Gallus gallus NEK7 Protein kinase domain-containing protein

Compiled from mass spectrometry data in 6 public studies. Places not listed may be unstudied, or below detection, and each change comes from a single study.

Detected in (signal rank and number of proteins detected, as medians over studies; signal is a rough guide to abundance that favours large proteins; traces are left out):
- embryonic fibroblasts	rank 1400 of 2300 (1 study)
- bursa of Fabricius (Gallus gallus with Reticuloendotheliosis virus)	rank 2600 of 5600 (1 study)
- chondrogenic micromass culture	rank 3300 of 5900 (1 study)
- brain	rank 3600 of 6300 (1 study)
- midbrain	rank 3400 of 5800 (1 study)
- liver	rank 3700 of 5300 (1 study)

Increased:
- day 15 vs day 1 of chondrogenic culture, in chondrogenic micromass cultures from chicken embryonic limb bud chondroprogenitor cells: 1.5-fold (n=3)
- day 6 vs day 1 of chondrogenic culture, in chondrogenic micromass cultures from chicken embryonic limb bud chondroprogenitor cells: 1.8-fold (n=3)